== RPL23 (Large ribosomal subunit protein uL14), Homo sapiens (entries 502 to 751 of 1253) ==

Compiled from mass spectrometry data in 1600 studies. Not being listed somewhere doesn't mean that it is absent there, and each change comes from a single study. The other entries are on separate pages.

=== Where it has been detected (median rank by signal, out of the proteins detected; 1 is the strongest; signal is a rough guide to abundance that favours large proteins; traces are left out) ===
* tumor-associated macrophages; #470 of 4700 (2 studies, 450 to 480)
* COR-L24 cells; #630 of 8500 (1 study)
* cerebral organoids; #500 of 5400 (9 studies, middle half 310 to 700)
* melanoma tumor; #360 of 2700 (1 study)
* HPDE cells; #350 of 2500 (1 study)
* intrahepatic cholangiocarcinoma cell lines; #360 of 2700 (1 study)
* epidermal keratinocytes; #380 of 2900 (3 studies, 280 to 480)
* U1 cells (Homo sapiens with Human immunodeficiency virus 1); #560 of 6400 (1 study)
* granulosa cells; #450 of 4000 (4 studies, 330 to 570)
* lung; #440 of 3900 (8 studies, middle half 280 to 580)
* naive B cells; #400 of 3300 (2 studies, 400 to 420)
* MKL-1 cells (Homo sapiens with Merkel cell polyomavirus); #440 of 3900 (1 study)
* colon; #370 of 2700 (11 studies, middle half 200 to 560)
* esophagus; #370 of 2800 (6 studies, 220 to 790)
* A-498 cells; #520 of 5300 (2 studies, 310 to 720)
* JJN-3 cells; #650 of 8400 (1 study)
* HFFF2 cells; #590 of 6700 (1 study)
* exocrine pancreas parenchyma; #360 of 2500 (1 study)
* gastric tumor tissue immune cells; #290 of 1600 (1 study)
* MEL202 R625G-DEG cells; #640 of 7900 (1 study)
* CHME3 cells; #440 of 3800 (1 study)
* coronary artery endothelial cells; #450 of 3900 (4 studies, 170 to 1200)
* intestine; #350 of 2400 (2 studies, 40 to 660)
* BT40 cells; #490 of 4600 (1 study)
* podocytes; #380 of 2700 (2 studies, 340 to 420)
* pelvis; #540 of 5400 (1 study)
* urinary bladder; #410 of 3100 (2 studies, 340 to 470)
* Huh7 cells (Homo sapiens with SARS coronavirus); #590 of 6500 (1 study)
* medulla oblongata; #400 of 2900 (1 study)
* glioblastoma stem cells; #400 of 2900 (2 studies, 280 to 520)
* SW48 cells; #430 of 3400 (1 study)
* myoblasts (Homo sapiens with Zika virus); #430 of 3300 (1 study)
* distal colon; #300 of 1600 (1 study)
* keratinocytes; #480 of 4100 (6 studies, 150 to 680)
* BT-20 cells; #580 of 6000 (2 studies, 340 to 830)
* monocytes (Homo sapiens with Zika virus); #400 of 2800 (1 study)
* MKN45 cells; #380 of 2400 (1 study)
* GSC456 glioblastoma stem cells; #640 of 7000 (1 study)
* thymus; #420 of 3100 (1 study)
* RPTEC/TERT1 cells; #440 of 3300 (2 studies, 310 to 570)
* bone marrow mesenchymal stromal cells; #530 of 4800 (2 studies, 370 to 700)
* epidermis; #290 of 1400 (4 studies, 230 to 310)
* placental villi (Homo sapiens with Zika virus); #430 of 3200 (1 study)
* induced hepatocytes; #590 of 5900 (1 study)
* UM-UC-3 cells; #490 of 4100 (2 studies, 180 to 810)
* HEK293T cells (Homo sapiens with Severe acute respiratory syndrome coronavirus 2); #560 of 5200 (1 study)
* colon organoids; #450 of 3300 (3 studies, 260 to 620)
* iPSC-derived neural stem cells (Homo sapiens with Zika virus); #300 of 1500 (1 study)
* KYSE-270 cells; #700 of 8300 (1 study)
* Huh7 cells (Homo sapiens with Poliovirus); #330 of 1800 (1 study)
* proximal colon; #310 of 1600 (1 study)
* A549 cells (Homo sapiens with Human adenovirus C serotype 5); #590 of 5600 (1 study)
* myoblasts; #410 of 2700 (2 studies, 400 to 410)
* A549-hACE2 cells; #640 of 6700 (1 study)
* HPAF-II cells; #490 of 3800 (2 studies, 290 to 680)
* gingiva; #300 of 1400 (1 study)
* KARPAS-45 cells; #460 of 3400 (1 study)
* patient-derived tumoroids; #640 of 6600 (1 study)
* ALL-SIL cells; #460 of 3300 (1 study)
* menstrual blood-derived mesenchymal stem cells; #280 of 1300 (1 study)
* A549-hACE2 cells (Homo sapiens with Severe acute respiratory syndrome coronavirus 2); #650 of 6700 (1 study)
* WaGa cells (Homo sapiens with Merkel cell polyomavirus); #520 of 4200 (1 study)
* 451Lu cells; #510 of 4000 (1 study)
* iPS cells; #470 of 3400 (5 studies, 290 to 640)
* NUGC-4 cells; #390 of 2300 (1 study)
* urothelial cells (Homo sapiens with BK polyomavirus); #700 of 7500 (1 study)
* placental villi; #460 of 3200 (1 study)
* cardiac organoids; #590 of 5200 (2 studies, 500 to 680)
* NLF cells; #490 of 3600 (1 study)
* urothelial cells; #710 of 7500 (1 study)
* ReN-derived astrocytes; #400 of 2300 (1 study)
* PNT1A cells; #600 of 5300 (1 study)
* Hs 578T cells; #620 of 5600 (2 studies, 580 to 660)
* articular cartilage; #510 of 3800 (2 studies, 330 to 700)
* 786-O cells; #330 of 1600 (3 studies, 230 to 400)
* circulating osteoprogenitor cells; #440 of 2900 (1 study)
* dentate gyrus; #580 of 4900 (1 study)
* PL45 cells; #410 of 2500 (1 study)
* iPSC-derived neural stem cells (Homo sapiens with Dengue virus); #320 of 1500 (1 study)
* pericytes (Homo sapiens with Severe acute respiratory syndrome coronavirus 2); #670 of 6500 (1 study)
* fibroblasts (Homo sapiens with Murine respirovirus); #720 of 7300 (1 study)
* SU-DIPGXIII cells; #430 of 2600 (1 study)
* gingival epithelial cells; #280 of 1100 (1 study)
* tonsil; #500 of 3600 (2 studies, 120 to 890)
* pheochromocytoma cells; #510 of 3600 (1 study)
* pericytes (Homo sapiens with Human immunodeficiency virus 1 with Severe acute respiratory syndrome coronavirus 2); #680 of 6500 (1 study)
* HFFF-TERT fibroblasts (Homo sapiens with Human betaherpesvirus 5); #700 of 7000 (2 studies, 520 to 890)
* LUHMES cells; #580 of 4700 (2 studies, 140 to 1000)
* DKFZ-BT66 cells; #640 of 5700 (1 study)
* stem cell-derived cardiomyocyte aggregates; #530 of 4000 (1 study)
* placenta barrier model; #710 of 7000 (1 study)
* dermal lymphatic endothelial cells; #580 of 4600 (1 study)
* RERF-LC-KJ cells; #480 of 3300 (1 study)
* decidua; #370 of 1900 (1 study)
* pancreatic cancer cell lines; #500 of 3500 (1 study)
* hepatocytes; #510 of 3500 (7 studies, 300 to 1100)
* MNT-1 cells; #650 of 5800 (2 studies, 180 to 1100)
* trophoblast stem cells; #620 of 5200 (2 studies, 260 to 970)
* NCI-H838 cells; #480 of 3100 (1 study)
* bone marrow-derived mesenchymal stromal cells; #220 of 650 (1 study)
* thoracic aorta; #710 of 6800 (1 study)
* pancreatic duct-like organoids; #620 of 5200 (2 studies, 580 to 660)
* adrenal medulla; #430 of 2400 (1 study)
* MRC-5 cells; #520 of 3500 (3 studies, 400 to 1200)
* ventricular zone; #440 of 2600 (1 study)
* iPSC-derived neural cells; #800 of 8300 (1 study)
* OE19 cells; #500 of 3200 (1 study)
* WM989-A6-G3 cells; #150 of 280 (1 study)
* differentiated neural progenitor cells; #680 of 5900 (1 study)
* BT-549 cells; #680 of 5900 (4 studies, 170 to 1800)
* activated CD4+ T cells; #530 of 3400 (1 study)
* MDA-MB-436 cells; #360 of 1600 (1 study)
* HCT-15 cells; #690 of 5900 (2 studies, 360 to 1000)
* LNCaP-abl cells; #390 of 1900 (1 study)
* renal proximal tubular epithelial cells; #780 of 7500 (1 study)
* SUIT-2 cells; #430 of 2300 (2 studies, 360 to 500)
* HaCaT cells (Homo sapiens with Human alphaherpesvirus 1); #690 of 5800 (1 study)
* HPAC cells; #450 of 2400 (3 studies, 220 to 470)
* neuroblastoma cells; #440 of 2300 (2 studies, 380 to 490)
* semen; #380 of 1800 (1 study)
* kidney tubulointerstitium; #750 of 6800 (1 study)
* SET-2 cells; #700 of 5900 (1 study)
* renal proximal tubular epithelial cells (Homo sapiens with BK polyomavirus); #800 of 7500 (1 study)
* conventional CD4+ T cells; #500 of 3000 (1 study)
* GAMG cells; #770 of 7000 (2 studies, 680 to 860)
* BT12 cells; #450 of 2400 (1 study)
* BPH1 cells; #370 of 1600 (1 study)
* lung airway cells; #360 of 1500 (1 study)
* paraganglioma; #550 of 3500 (1 study)
* TT cells; #840 of 8100 (1 study)
* iPSC-derived microglia; #650 of 4800 (4 studies, 440 to 1100)
* SGBS preadipocytes; #480 of 2600 (1 study)
* interventricular septum; #700 of 5400 (1 study)
* monocyte-derived macrophages; #600 of 3900 (10 studies, middle half 370 to 800)
* pelvis bone marrow; #710 of 5500 (1 study)
* low-density neutrophils; #550 of 3200 (1 study)
* cortical plate; #500 of 2600 (1 study)
* parietal cortex; #600 of 3700 (1 study)
* hepatic progenitor cells; #580 of 3400 (1 study)
* heart; #580 of 3500 (4 studies, 320 to 740)
* neural stem cell spheroids; #510 of 2600 (1 study)
* HepAD38 cells; #660 of 4400 (1 study)
* skull bone marrow; #660 of 4300 (1 study)
* seminal plasma; #280 of 780 (1 study)
* iPSC-derived myoblasts; #760 of 5700 (1 study)
* liver; #690 of 4700 (21 studies, middle half 550 to 1000)
* olfactory neuroepithelial cells; #550 of 2900 (1 study)
* brown adipocytes; #560 of 3100 (1 study)
* monocytes; #550 of 2900 (4 studies, 350 to 1000)
* HK-2 cells (Homo sapiens with Severe acute respiratory syndrome coronavirus 2); #670 of 4300 (1 study)
* ileum; #610 of 3500 (1 study)
* cervical squamous cell carcinoma cells; #810 of 6300 (1 study)
* EBC-1 cells; #730 of 5000 (2 studies, 340 to 1100)
* gastric tumor tissue; #400 of 1500 (1 study)
* skin; #520 of 2400 (14 studies, middle half 310 to 680)
* T2 cells; #720 of 4700 (1 study)
* glioblastoma; #620 of 3400 (8 studies, middle half 480 to 750)
* choroid plexus organoids; #850 of 6300 (1 study)
* H292 cells; #440 of 1700 (1 study)
* ascending colon; #510 of 2300 (1 study)
* regulatory T cells; #600 of 3100 (1 study)
* colorectal tumor; #690 of 4000 (5 studies, 320 to 1900)
* retinal pigment epithelium; #920 of 7100 (1 study)
* uterosacral ligament; #320 of 870 (1 study)
* hepatocyte spheroids; #620 of 3200 (3 studies, 290 to 920)
* liver spheroids; #670 of 3700 (2 studies, 340 to 1000)
* perirhinal cortex; #770 of 4900 (1 study)
* bronchoalveolar lavage fluid; #630 of 3300 (2 studies, 100 to 1200)
* pancreatic neuroendocrine neoplasm; #920 of 7000 (1 study)
* germinal vesicle oocytes; #860 of 6000 (1 study)
* terminal ileum; #430 of 1500 (1 study)
* urothelial tumoroids; #690 of 3800 (1 study)
* T-ALL cells; #770 of 4800 (2 studies, 300 to 1200)
* skull; #800 of 5100 (1 study)
* urothelial tumor cells; #680 of 3700 (1 study)
* bone marrow leukemic blasts; #520 of 2200 (1 study)
* intervertebral disc (Homo sapiens with Mycobacterium tuberculosis); #420 of 1400 (1 study)
* temporal lobe; #700 of 3800 (1 study)
* CFPAC-1 cells; #530 of 2200 (2 studies, 460 to 600)
* primary hepatocytes; #790 of 4900 (3 studies, 500 to 920)
* pluripotent stem cell-derived neurons; #730 of 4100 (1 study)
* Patu-T cells; #600 of 2800 (1 study)
* Hs 766T cells; #560 of 2400 (2 studies, 470 to 660)
* KMS-34 cells; #790 of 4700 (1 study)
* glomeruli; #720 of 3800 (2 studies, 680 to 750)
* adrenal gland; #920 of 6300 (3 studies, 130 to 2300)
* breast; #600 of 2600 (5 studies, 400 to 850)
* QH cells; #690 of 3500 (1 study)
* synovial membrane; #970 of 7000 (1 study)
* 3D bone model; #680 of 3300 (1 study)
* PeTa cells; #710 of 3700 (1 study)
* MCF7-TR cells; #420 of 1300 (1 study)
* honeycomb cyst airway; #700 of 3500 (1 study)
* naive pluripotent stem cells; #770 of 4300 (1 study)
* OCI cells; #640 of 2900 (1 study)
* induced regulatory T cells; #700 of 3500 (1 study)
* alveolar type 2 epithelial cells; #610 of 2600 (1 study)
* bladder cancer cell lines; #840 of 4900 (1 study)
* CD8+ T cell clones; #640 of 2800 (1 study)
* trigeminal ganglion; #570 of 2300 (1 study)
* intestinal epithelial cell monolayers; #890 of 5500 (1 study)
* acute myeloid leukemia cells; #790 of 4300 (1 study)
* epithelium overlying fibroblastic foci; #600 of 2500 (1 study)
* Capan-2 cells; #590 of 2400 (3 studies, 470 to 620)
* cortical organoids; #850 of 4900 (4 studies, 410 to 1500)
* MSTO-211H spheroids; #230 of 360 (1 study)
* thyroid; #550 of 1900 (2 studies, 530 to 560)
* myocardium; #670 of 2800 (1 study)
* femoral artery; #760 of 3600 (1 study)
* thrombus; #610 of 2300 (1 study)
* NCI-H292 cells; #570 of 2000 (1 study)
* vertebra bone marrow; #940 of 5400 (1 study)
* synovial fibroblasts; #810 of 4100 (2 studies, 760 to 870)
* gastric tumor stroma; #500 of 1500 (1 study)
* differentiated neurons; #730 of 3200 (1 study)
* retina; #820 of 4100 (2 studies, 730 to 910)
* bronchial epithelial cells (Homo sapiens with Severe acute respiratory syndrome coronavirus 2); #940 of 5400 (1 study)
* HCCLM3 cells; #990 of 5800 (1 study)
* brain; #860 of 4500 (4 studies, 420 to 1500)
* glioblastoma tumor; #730 of 3100 (1 study)
* kidney cortex; #890 of 4600 (2 studies, 760 to 1000)
* bile duct; #680 of 2800 (2 studies, 470 to 900)
* Tig120 fibroblasts; #760 of 3500 (1 study)
* olfactory bulb; #760 of 3300 (1 study)
* Purkinje cells; #770 of 3400 (1 study)
* metastatic tumor; #600 of 2100 (1 study)
* tubulointerstitium; #480 of 1300 (1 study)
* mature scar; #500 of 1400 (1 study)
* subcutaneous adipose tissue; #840 of 3900 (2 studies, 760 to 910)
* pancreatic stroma; #600 of 2000 (1 study)
* skin mast cells; #730 of 2900 (1 study)
* nasal mucosa; #660 of 2400 (2 studies, 450 to 880)
* hTERT-BJ-5ta fibroblasts; #660 of 2300 (1 study)
* CA1 region of hippocampus; #1000 of 5300 (1 study)
* small airway; #700 of 2600 (1 study)
* sensorimotor cortex; #780 of 3200 (1 study)
* HCC38 cells; #430 of 960 (1 study)
* iPSC-derived cortical neurons; #1000 of 5500 (2 studies, 210 to 1800)
* tear fluid; #770 of 3100 (4 studies, 660 to 1600)
* entorhinal cortex; #970 of 4800 (1 study)
* pleura; #1000 of 5500 (1 study)
* kidney tubules; #980 of 5000 (1 study)
* UPMM2 cells; #770 of 3000 (1 study)
* MRC-5 cells (Homo sapiens with Simian adenovirus Y25 with Severe acute respiratory syndrome coronavirus 2); #1100 of 5900 (1 study)
* meningioma; #660 of 2100 (1 study)
* bronchial epithelial cells (Homo sapiens with Severe acute respiratory syndrome-related coronavirus); #1100 of 5400 (1 study)
* endothelial cells; #940 of 4300 (1 study)
* middle temporal gyrus; #820 of 3200 (1 study)
* lymphoblastoid cells; #870 of 3600 (2 studies, 570 to 1200)
* saliva; #500 of 1200 (1 study)